**LOC100818038, ATP-dependent Clp protease proteolytic subunit, Glycine max [I1NBX9]**

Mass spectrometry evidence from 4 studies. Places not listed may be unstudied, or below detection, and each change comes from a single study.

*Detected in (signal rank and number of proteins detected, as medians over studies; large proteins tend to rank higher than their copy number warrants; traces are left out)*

- leaf [#800 of 4500 (2 studies, 600 to 990)]
- radicle [#2100 of 3100 (1 study)]
- root [#2900 of 5500 (1 study)]